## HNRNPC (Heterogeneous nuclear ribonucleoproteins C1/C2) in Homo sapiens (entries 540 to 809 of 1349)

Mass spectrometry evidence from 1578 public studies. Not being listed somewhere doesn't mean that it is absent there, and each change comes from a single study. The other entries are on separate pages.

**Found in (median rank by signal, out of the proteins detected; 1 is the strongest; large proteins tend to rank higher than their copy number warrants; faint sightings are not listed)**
  melanoma tumor [#160 of 2700 (1 study)]
  C3A cells [#180 of 3400 (1 study)]
  cancer cell lines [#250 of 6900 (2 studies, 210 to 300)]
  colon [#200 of 4300 (9 studies, middle half 110 to 260)]
  U-87 MG cells [#220 of 5200 (4 studies, 69 to 1300)]
  dermal fibroblasts [#220 of 5300 (10 studies, middle half 120 to 800)]
  colon goblet cells [#250 of 6800 (1 study)]
  LN-18 cells [#150 of 2300 (1 study)]
  iPSC-derived macrophages [#210 of 4500 (4 studies, 84 to 270)]
  myoblasts (Homo sapiens with Zika virus) [#180 of 3300 (1 study)]
  placental villi [#180 of 3200 (1 study)]
  medulla-derived Silk-Ovarioids [#75 of 580 (1 study)]
  RPE1 cells [#170 of 3000 (6 studies, 91 to 190)]
  OE33 cells [#210 of 4600 (2 studies)]
  lung tumor [#220 of 4700 (5 studies, 130 to 790)]
  lung adenocarcinoma [#220 of 4800 (2 studies, 64 to 370)]
  patient-derived tumoroids [#260 of 6600 (1 study)]
  intestine [#160 of 2400 (2 studies, 99 to 210)]
  skin organoid epidermis [#270 of 7100 (1 study)]
  SCC61 cells [#190 of 3300 (1 study)]
  embryoid bodies [#280 of 7200 (1 study)]
  synovial membrane [#270 of 7000 (1 study)]
  trophoblast stem cells [#240 of 5200 (2 studies, 190 to 280)]
  retinal pigment epithelium [#280 of 7100 (1 study)]
  EBC-1 cells [#230 of 5000 (2 studies, 54 to 410)]
  triple-negative breast cancer cells [#160 of 2300 (1 study)]
  NCI-H1650 cells [#190 of 3300 (1 study)]
  inner foreskin [#80 of 580 (1 study)]
  A549-ACE2 cells (Homo sapiens with Severe acute respiratory syndrome-related coronavirus) [#250 of 5700 (1 study)]
  renal proximal tubular epithelial cells [#290 of 7500 (1 study)]
  lymph node [#150 of 2000 (1 study)]
  microglia [#290 of 7200 (1 study)]
  adipose tissue mast cells [#180 of 3000 (1 study)]
  SiHa cells [#130 of 1400 (1 study)]
  vertebral bone marrow [#94 of 760 (1 study)]
  KM12C cells [#280 of 6800 (1 study)]
  NUGC cells [#160 of 2200 (1 study)]
  organotypic epidermis [#280 of 6700 (1 study)]
  medial ganglionic eminence [#95 of 760 (1 study)]
  lymphoma cell lines [#330 of 9100 (1 study)]
  WI-38 cells [#180 of 2500 (1 study)]
  OCI-Ly1 cells [#310 of 7900 (1 study)]
  menstrual blood-derived mesenchymal stem cells [#130 of 1300 (1 study)]
  pelvis bone marrow [#260 of 5500 (1 study)]
  renal proximal tubular epithelial cells (Homo sapiens with BK polyomavirus) [#310 of 7500 (1 study)]
  chorionic villi [#98 of 770 (1 study)]
  tubulointerstitium [#130 of 1300 (1 study)]
  HFFF-TERT fibroblasts [#290 of 6900 (2 studies, 240 to 350)]
  bone marrow mesenchymal stromal cells [#250 of 4800 (2 studies, 100 to 390)]
  glioblastoma tumor [#200 of 3100 (1 study)]
  trophectoderm stem cells [#200 of 3000 (1 study)]
  retina [#230 of 4100 (2 studies, 120 to 340)]
  pancreatic tumor [#310 of 7600 (3 studies, 300 to 310)]
  placental villi (Homo sapiens with Zika virus) [#200 of 3200 (1 study)]
  HFFF-TERT fibroblasts (Homo sapiens with Vaccinia virus) [#300 of 6900 (2 studies, 250 to 350)]
  bronchial epithelial cells [#220 of 3600 (2 studies, 160 to 280)]
  esophageal epithelium [#180 of 2500 (1 study)]
  striatum [#100 of 840 (1 study)]
  pheochromocytoma cells [#220 of 3600 (1 study)]
  HLE-B3 cells [#250 of 4600 (1 study)]
  HFFF-TERT fibroblasts (Homo sapiens with Human betaherpesvirus 5) [#310 of 7000 (2 studies, 140 to 470)]
  Caki-2 cells [#170 of 2100 (2 studies, 140 to 200)]
  bronchial epithelial cells (Homo sapiens with Severe acute respiratory syndrome coronavirus 2) [#280 of 5400 (1 study)]
  urothelial cells [#330 of 7500 (1 study)]
  cartilage chondrocytes [#210 of 3100 (1 study)]
  NCM460 cells [#140 of 1300 (1 study)]
  skin mast cells [#200 of 2900 (1 study)]
  MKN cells [#180 of 2200 (1 study)]
  MRC-5 cells [#190 of 2400 (2 studies, 130 to 240)]
  pancreas [#190 of 2600 (7 studies, 27 to 350)]
  THP-1 cells (Homo sapiens with Mycobacterium marinum) [#210 of 3100 (1 study)]
  lateral ganglionic eminence [#110 of 770 (1 study)]
  vertebra bone marrow [#280 of 5400 (1 study)]
  dermal lymphatic endothelial cells [#260 of 4600 (1 study)]
  bronchial epithelial cells (Homo sapiens with Severe acute respiratory syndrome-related coronavirus) [#280 of 5400 (1 study)]
  urothelial cells (Homo sapiens with BK polyomavirus) [#340 of 7500 (1 study)]
  NB1 cells [#360 of 8300 (2 studies, 82 to 640)]
  prostate [#200 of 2500 (4 studies, 40 to 480)]
  C-33 A cells [#150 of 1400 (1 study)]
  iPSC-derived cortical neurons [#290 of 5500 (2 studies, 35 to 550)]
  temporal cortex [#280 of 4800 (2 studies, 270 to 280)]
  foreskin fibroblasts [#220 of 3000 (3 studies, 190 to 400)]
  oral squamous cell carcinoma tissue [#170 of 1700 (1 study)]
  olfactory bulb [#220 of 3000 (2 studies, 170 to 270)]
  HFE cells [#170 of 1700 (1 study)]
  BLM cells [#360 of 7700 (1 study)]
  lung alveoli [#170 of 1700 (1 study)]
  H4 neuroglioma cells [#240 of 3500 (1 study)]
  cerebellum [#260 of 3700 (3 studies, 76 to 600)]
  tumor-associated macrophages [#280 of 4700 (2 studies, 29 to 540)]
  blood neutrophils [#260 of 3900 (8 studies, middle half 210 to 270)]
  HepAD38 cells [#280 of 4400 (1 study)]
  HCCLM3 cells [#320 of 5800 (1 study)]
  QH cells [#250 of 3500 (1 study)]
  pelvis [#310 of 5400 (1 study)]
  UMRC-2 cells [#210 of 2400 (1 study)]
  HCC1937 cells [#270 of 4100 (1 study)]
  alveoli [#160 of 1400 (1 study)]
  skull bone marrow [#280 of 4300 (1 study)]
  RC-K8 cells [#380 of 7800 (1 study)]
  neural retina [#120 of 810 (1 study)]
  92-1 cells [#240 of 2900 (1 study)]
  middle temporal gyrus [#250 of 3200 (1 study)]
  hepatic stellate cells [#350 of 6400 (1 study)]
  brain [#300 of 4500 (4 studies, 63 to 560)]
  monocyte-derived macrophages [#280 of 3900 (10 studies, middle half 150 to 470)]
  3D intestinal model [#150 of 1100 (1 study)]
  fibroblastic foci [#200 of 2000 (2 studies, 160 to 240)]
  bile duct [#240 of 2800 (2 studies, 150 to 320)]
  articular cartilage [#280 of 3800 (2 studies, 130 to 430)]
  cancer-associated fibroblasts [#370 of 6700 (2 studies, 100 to 640)]
  white blood cells [#210 of 2100 (2 studies, 180 to 230)]
  B cells [#240 of 2900 (3 studies, 31 to 740)]
  brown adipocytes [#250 of 3100 (1 study)]
  exocrine pancreas [#350 of 5800 (2 studies, 140 to 560)]
  nasal epithelium ALI culture [#300 of 4300 (1 study)]
  iPSC-derived neuronal cells [#400 of 7600 (1 study)]
  nasal epithelium ALI culture (Homo sapiens with Severe acute respiratory syndrome coronavirus 2) [#310 of 4300 (1 study)]
  kidney cortex [#260 of 3100 (3 studies, 140 to 370)]
  HCT-15 cells [#360 of 5900 (2 studies, 100 to 620)]
  3D intestinal model (Homo sapiens with Entamoeba histolytica) [#170 of 1200 (1 study)]
  sensorimotor cortex [#270 of 3200 (1 study)]
  urinary bladder [#260 of 3100 (2 studies, 170 to 360)]
  osteoblasts [#400 of 7100 (1 study)]
  meibomian gland carcinoma cells [#300 of 3800 (1 study)]
  esophagus [#260 of 2800 (6 studies, 98 to 710)]
  colorectal cancer organoids [#330 of 4600 (4 studies, 42 to 600)]
  neutrophils [#260 of 2900 (5 studies, 84 to 540)]
  thoracic aorta [#400 of 6800 (1 study)]
  CD8+ T cell clones [#260 of 2800 (1 study)]
  Huh1 cells [#370 of 5900 (2 studies, 90 to 660)]
  3D bone model [#280 of 3300 (1 study)]
  cerebellar white matter [#150 of 890 (1 study)]
  MO3.13 cells [#200 of 1700 (4 studies, 17 to 530)]
  primary hepatocytes [#360 of 5400 (2 studies, 260 to 470)]
  dorsal subventricular zone [#140 of 770 (1 study)]
  stratum corneum [#300 of 3500 (1 study)]
  prostate tumor xenograft [#190 of 1500 (1 study)]
  bone marrow mesenchymal stem cells [#320 of 4000 (3 studies, 160 to 540)]
  skin [#220 of 2000 (15 studies, middle half 170 to 350)]
  endothelial cells [#260 of 2700 (2 studies, 29 to 490)]
  pancreatic stroma [#220 of 2000 (1 study)]
  mature scar [#190 of 1400 (1 study)]
  MSTO-211H spheroids [#97 of 360 (1 study)]
  Patu-T cells [#270 of 2800 (1 study)]
  nasal mucosa [#250 of 2400 (2 studies, 240 to 270)]
  1BR3-hTERT cells [#450 of 7400 (1 study)]
  dental pulp stem cells [#350 of 4400 (1 study)]
  cultured breast cell line [#440 of 6900 (1 study)]
  liver microtissues [#190 of 1300 (1 study)]
  intrahepatic cholangiocarcinoma cell lines [#280 of 2700 (1 study)]
  UPMM3 cells [#310 of 3200 (1 study)]
  gastric tumor stroma [#220 of 1500 (1 study)]
  kidney tubulointerstitium [#470 of 6800 (1 study)]
  macrophages [#350 of 3600 (2 studies, 320 to 370)]
  K029A cells [#470 of 6600 (1 study)]
  WM989-A6-G3 cells [#98 of 280 (1 study)]
  fibroblasts (Homo sapiens with Murine respirovirus) [#500 of 7300 (1 study)]
  LN-229 cells [#260 of 2000 (2 studies, 90 to 430)]
  subplate [#170 of 830 (1 study)]
  IMR-90 cells [#520 of 7500 (1 study)]
  T24 cells [#400 of 4400 (4 studies, 95 to 670)]
  cultured adipocytes [#470 of 6000 (1 study)]
  lung [#330 of 2900 (10 studies, middle half 210 to 510)]
  THP-1 macrophages (Homo sapiens with Vaccinia virus) [#520 of 7200 (1 study)]
  vestibular schwannoma [#140 of 530 (1 study)]
  placenta [#280 of 2000 (2 studies, 240 to 310)]
  hepatocyte-like cells [#360 of 3300 (1 study)]
  perirhinal cortex [#440 of 4900 (1 study)]
  Tig120 fibroblasts [#370 of 3500 (1 study)]
  sonicate fluid [#340 of 2700 (1 study)]
  intestinal organoids [#230 of 1200 (2 studies, 160 to 300)]
  intestinal epithelial cell monolayers [#480 of 5500 (1 study)]
  tumor interstitial fluid [#310 of 2200 (1 study)]
  spinal cord [#190 of 820 (1 study)]
  HFFF2 cells (Homo sapiens with Human betaherpesvirus 5) [#560 of 6800 (1 study)]
  epidermis [#300 of 1900 (3 studies, 56 to 310)]
  ileal surface epithelium [#220 of 1100 (1 study)]
  myoblasts [#360 of 2700 (2 studies, 200 to 510)]
  dental pulp [#200 of 870 (1 study)]
  anus [#350 of 2600 (1 study)]
  glomeruli [#200 of 790 (3 studies, 43 to 240)]
  glomerulus [#270 of 1400 (5 studies, 190 to 390)]
  OCI cells [#380 of 2900 (1 study)]
  HMEC-1 cells [#410 of 3300 (1 study)]
  motor cortex [#390 of 3000 (1 study)]
  occipital cortex [#440 of 3800 (1 study)]
  SNU-C5 cells (Homo sapiens with Escherichia coli) [#690 of 9100 (1 study)]
  liver spheroids [#440 of 3700 (2 studies, 360 to 530)]
  HFFF2 cells [#600 of 6700 (1 study)]
  entorhinal cortex [#510 of 4800 (1 study)]
  HEK293A cells [#490 of 4400 (1 study)]
  gingival crevicular fluid [#220 of 880 (1 study)]
  thyroid [#330 of 1900 (3 studies, 300 to 920)]
  duodenum [#260 of 1200 (1 study)]
  cerebral cortex [#560 of 5500 (5 studies, 100 to 780)]
  NCH82 cells [#380 of 2600 (1 study)]
  leukocytes [#220 of 880 (1 study)]
  endometrial stromal cells [#270 of 1300 (1 study)]
  interventricular septum [#560 of 5400 (1 study)]
  SNU-C5 cells [#680 of 8000 (1 study)]
  bronchoalveolar lavage fluid (Homo sapiens with Severe acute respiratory syndrome coronavirus 2) [#200 of 720 (1 study)]
  cervical squamous cell carcinoma cells [#610 of 6300 (1 study)]
  pancreatic tumor stroma [#340 of 1900 (1 study)]
  chorionic villus [#200 of 680 (1 study)]
  synovial fibroblasts [#360 of 2200 (3 studies, 160 to 390)]
  subcutaneous adipose tissue [#490 of 3900 (3 studies, 400 to 1500)]
  HFF-1 cells (Homo sapiens with Monkeypox virus) [#440 of 3000 (1 study)]
  CA1 region of hippocampus [#580 of 5300 (1 study)]
  skull [#520 of 4200 (2 studies, 200 to 830)]
  coronary artery smooth muscle cells [#480 of 3600 (2 studies, 410 to 560)]
  vertebral bone [#150 of 360 (1 study)]
  BJ fibroblasts [#400 of 2500 (1 study)]
  peripheral nerve [#170 of 450 (1 study)]
  lens capsule [#210 of 700 (2 studies, 210 to 220)]
  pancreatic stellate cells [#420 of 2600 (2 studies, 110 to 720)]
  hepatocytes [#510 of 3800 (6 studies, 360 to 660)]
  parietal cortex [#500 of 3700 (1 study)]
  colon mucosa [#470 of 3300 (3 studies, 270 to 520)]
  Caco-2 cells [#560 of 4500 (7 studies, 100 to 1700)]
  lymphoblastoid cells [#500 of 3600 (2 studies, 120 to 880)]
  liver [#570 of 4700 (21 studies, middle half 350 to 670)]
  pleura [#620 of 5500 (1 study)]
  hippocampus [#540 of 4100 (4 studies, 430 to 730)]
  visceral adipose tissue [#410 of 2300 (3 studies, 310 to 740)]
  carotid atherosclerotic plaque [#470 of 3000 (2 studies, 460 to 480)]
  frontal cortex [#530 of 3700 (5 studies, 360 to 1700)]
  SUIT-2.028 cells [#370 of 1700 (1 study)]
  myotubes [#520 of 3500 (2 studies, 220 to 820)]
  right atrium [#640 of 5200 (2 studies, 600 to 680)]
  gingival crevicular fluid (Homo sapiens with microbial community) [#440 of 2500 (1 study)]
  meningioma [#360 of 1600 (2 studies, 320 to 400)]
  muscle-tendon tissue [#500 of 3000 (1 study)]
  left ventricle [#650 of 5000 (5 studies, 430 to 880)]
  differentiated neural progenitor cells [#710 of 5900 (1 study)]
  testis [#580 of 3900 (2 studies, 230 to 930)]
  appendix [#420 of 2000 (1 study)]
  OSU-CLL cells [#280 of 840 (1 study)]
  heart [#500 of 2800 (5 studies, 220 to 860)]
  skeletal muscle interstitial fluid [#190 of 380 (1 study)]
  kidney [#460 of 2300 (8 studies, middle half 300 to 520)]
  mammary gland [#300 of 950 (1 study)]
  ocular surface [#390 of 1600 (1 study)]
  urothelial tumoroids [#600 of 3800 (1 study)]
  brainstem [#630 of 4000 (1 study)]
  white matter [#500 of 2600 (5 studies, 420 to 720)]
  medulla oblongata [#540 of 2900 (1 study)]
  coronary artery [#300 of 880 (1 study)]
  stem cell-derived cardiomyocyte aggregates [#630 of 4000 (1 study)]
  uterine fluid [#500 of 2400 (1 study)]
  left atrium [#730 of 5300 (1 study)]
  myospheres [#500 of 2500 (1 study)]
  bladder cancer cell lines [#710 of 4900 (1 study)]
  hepatocyte spheroids [#620 of 3700 (1 study)]
  MKN45 cells [#510 of 2400 (1 study)]
  kidney stone [#210 of 400 (1 study)]
  mitral valve [#580 of 3000 (1 study)]
  buccal epithelial cells [#230 of 440 (1 study)]
  NCI-H292 cells [#490 of 2000 (1 study)]
  bronchoalveolar lavage fluid [#480 of 1900 (4 studies, 210 to 1200)]
  seminal vesicle [#470 of 1800 (1 study)]
  internal thoracic artery endothelial cells [#600 of 3000 (1 study)]
  temporal lobe [#680 of 3800 (1 study)]
  substantia nigra [#770 of 4800 (3 studies, 750 to 830)]
  amnion [#510 of 2100 (1 study)]
  bone marrow-derived mesenchymal stromal cells [#280 of 650 (1 study)]
  cytotrophoblast progenitor cells [#600 of 2900 (1 study)]
  thrombus [#540 of 2300 (1 study)]
  meninges [#600 of 2800 (2 studies, 400 to 800)]
  urothelial tumor cells [#710 of 3700 (1 study)]